BLMH – Bleomycin hydrolase, Canis lupus

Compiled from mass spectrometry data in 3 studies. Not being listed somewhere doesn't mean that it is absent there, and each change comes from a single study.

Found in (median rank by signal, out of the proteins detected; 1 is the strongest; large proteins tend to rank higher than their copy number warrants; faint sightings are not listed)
- endothelial colony-forming cells  rank 1400 of 7200 (1 study)

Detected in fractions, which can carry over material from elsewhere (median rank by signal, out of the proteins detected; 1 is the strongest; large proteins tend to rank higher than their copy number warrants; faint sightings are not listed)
- ileum, mucus  rank 410 of 3100 (1 study)
- jejunum, mucus  rank 570 of 3500 (1 study)
- cerebrospinal fluid, extracellular vesicles  rank 360 of 1300 (1 study)
- cecum, mucus  rank 530 of 2700 (1 study)
- distal colon, mucus  rank 610 of 3600 (1 study)
- proximal colon, mucus  rank 590 of 3200 (1 study)
- duodenum, mucus  rank 720 of 3300 (1 study)

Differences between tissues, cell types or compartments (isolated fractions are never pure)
- pooled cerebrospinal fluid from dogs; SEC fraction 3 (EV-enriched) vs intact CSF: 20x higher (n=3)